Serum fatty acids and bile acids in female SCID mice after two weeks of high-fat versus standard chow diet (LC-TOFMS, negative mode)

Female CB-17 SCID mice received either a standard soy- and grain-based chow or a purified lard-based high-fat diet for two weeks before serum was collected. After phospholipid removal, extracts were analysed by reversed-phase LC-TOFMS in negative ion mode, which detects free fatty acids, eicosanoids and bile acids. The diets differ in fat source and amount as well as in fibre and plant components.

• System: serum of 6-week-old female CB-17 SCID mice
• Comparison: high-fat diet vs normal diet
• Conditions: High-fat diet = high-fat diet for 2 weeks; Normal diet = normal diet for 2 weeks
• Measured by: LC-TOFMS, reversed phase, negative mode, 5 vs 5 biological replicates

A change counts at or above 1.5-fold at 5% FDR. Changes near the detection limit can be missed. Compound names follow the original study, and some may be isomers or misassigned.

Of 61 compounds compared, 9 were higher and 14 lower in “High-fat diet” than in “Normal diet”.

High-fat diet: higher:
• FA 20:3 — 3.2×, 5/5 agree
• FA 22:4 — 2.7×, 5/5 agree
• FA 22:3 — 2.5×, 5/5 agree
• FA 24:4 — 1.9×, 5/5 agree
• Stearic acid — 1.8×, 5/5 agree
• FA 20:2 — 1.7×, 5/5 agree
• FA 14:2 — 1.7×, 5/5 agree
• Arachidonic acid — 1.7×, 5/5 agree
• Oleic acid — 1.7×, 5/5 agree

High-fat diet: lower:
• Taurodeoxycholic acid — 20×, 5/5 agree
• Deoxycholic acid — 18×, 5/5 agree
• Hyodeoxycholic acid — 8.4×, 2/2 agree
• Cholic acid — 5.9×, 2/2 agree
• EPA — 4.2×, 5/5 agree
• Stearidonic acid — 3.6×, 5/5 agree
• FA 15:1 — 2.4×, 2/2 agree
• FA 18:3 — 1.9×, 5/5 agree
• FA 16:2 — 1.9×, 5/5 agree
• FA 19:0 — 1.8×, 5/5 agree
• FA 24:0 — 1.8×, 5/5 agree
• FA 24:2 — 1.6×, 5/5 agree

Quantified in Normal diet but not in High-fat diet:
• Daidzein — 5/5 replicates
• Genistein — 5/5 replicates

Omega-6 fatty acids (FA 20:3, FA 22:4, arachidonic acid) and the lard-typical stearic and oleic acid rise, while omega-3 species such as EPA, stearidonic acid and FA 18:3 fall. The secondary bile acids deoxycholic and taurodeoxycholic acid drop about twentyfold, which may reflect altered gut microbial metabolism on the low-fibre purified diet. The soy isoflavones daidzein and genistein are not detected in the high-fat group because that diet contains no soybean meal.